# Peroxiredoxin TSA2 (TSA2), Saccharomyces cerevisiae

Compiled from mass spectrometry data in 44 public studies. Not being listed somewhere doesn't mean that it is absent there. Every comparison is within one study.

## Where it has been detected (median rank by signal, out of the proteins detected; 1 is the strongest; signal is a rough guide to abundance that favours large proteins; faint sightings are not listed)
• cultured cells	rank 1200 of 3500 (35 studies, middle half 720 to 2100)

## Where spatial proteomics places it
• cytosol	yeast cells

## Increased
• tunicamycin (4 h) vs untreated, in rpn4 deletion cells [wild-type Saccharomyces cerevisiae cells grown in SCD medium]: quantified only in rpn4 tunicamycin 4 h (n=4)
• replicatively aged vs young cells, both in normal 2% dextrose [whole-cell extracts of Saccharomyces cerevisiae cells sorted by replicative age]: 29x (n=3)
• 42 °C for 60 min vs 25 °C, wild type [Saccharomyces cerevisiae cells]: quantified only in WT soluble 42C (n=3)
• H2O2 (0.4 mM, 1 h) vs unstressed, wild-type strain [Saccharomyces cerevisiae wild-type BY4742 cells grown in SCD medium]: quantified only in WT H2O2 (n=4)
• H2O2 (0.4 mM, 1 h) vs unstressed, eIF4G1-only strain [Saccharomyces cerevisiae homogenic eIF4G1-only strain cells grown in SCD medium]: quantified only in 4G1h H2O2 (n=4)
• H2O2 (0.4 mM, 1 h) vs unstressed, eIF4G2-only strain [Saccharomyces cerevisiae homogenic eIF4G2-only strain cells grown in SCD medium]: quantified only in 4G2h H2O2 (n=3)
• 2 h glycerol at 37°C vs glucose, wild type [Saccharomyces cerevisiae BY4741 cells]: 4x (n=4)
• prior heat shock vs no heat shock, 1 h glucose starvation [haploid Saccharomyces cerevisiae cells grown in SCD medium]: 2.1x (n=4)
• prior heat shock vs no heat shock, 20 h glucose starvation [haploid Saccharomyces cerevisiae cells grown in SCD medium]: 2.3x (n=4)
• prior heat shock vs no heat shock, 1 h glucose starvation with antimycin A [haploid Saccharomyces cerevisiae cells grown in SCD medium]: 2.9x (n=4)

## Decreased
• whi2 deletion vs wild type [Saccharomyces cerevisiae P1 strain colonies grown 4 days on GMA medium]: 2x (n=3)
• two-compartment scale-down system with glucose gradients vs single well-mixed chemostat [glucose-limited chemostat cultures of Saccharomyces cerevisiae CEN.PK113-7D]: 1.8x (n=18)
• Hsf1 depletion with Msn2/Msn4 deletion vs wild type, at 42 °C for 60 min [Saccharomyces cerevisiae cells]: quantified only in WT soluble 42C (n=3)
• 2 h recovery vs YPE growth, wild type [Saccharomyces cerevisiae cells]: 1.8x (n=3)
• atg13 deletion vs wild type, both under nitrogen starvation [Saccharomyces cerevisiae W303-derived yeast cells]: 2x (n=3)
• atg13 pho81 double deletion vs wild type, both under nitrogen starvation [Saccharomyces cerevisiae W303-derived yeast cells]: 1.8x (n=3)
• oleate vs glucose as carbon source [whole cells of Saccharomyces cerevisiae strain BY4741]: 2.1x (n=4)
• strain YSy764 vs wild-type BY4741, both in SC medium [Saccharomyces cerevisiae cells]: 1.6x (n=3)